RPS20 Small ribosomal subunit protein uS10, Gallus gallus

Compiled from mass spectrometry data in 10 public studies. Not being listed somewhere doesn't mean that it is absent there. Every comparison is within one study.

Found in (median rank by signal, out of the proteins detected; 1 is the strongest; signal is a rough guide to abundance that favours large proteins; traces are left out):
- chondrogenic micromass culture [#120 of 5900 (1 study)]
- skeletal muscle [#61 of 1000 (1 study)]
- DT40 cells [#140 of 5100 (2 studies, 120 to 160)]
- liver [#130 of 3300 (2 studies, 42 to 230)]
- embryonic fibroblasts [#260 of 2300 (1 study)]
- brain [#460 of 6300 (1 study)]
- midbrain [#740 of 5800 (1 study)]
- breast muscle [#560 of 1300 (1 study)]
- bursa of Fabricius (Gallus gallus with Reticuloendotheliosis virus) [#1300 of 5600 (1 study)]

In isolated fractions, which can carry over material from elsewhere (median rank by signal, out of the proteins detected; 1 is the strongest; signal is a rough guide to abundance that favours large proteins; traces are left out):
- DT40 cells, chromatin [#160 of 4200 (1 study)]

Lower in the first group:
- day 6 vs day 1 of chondrogenic culture, in chondrogenic micromass cultures from chicken embryonic limb bud chondroprogenitor cells: 2.5x (n=3)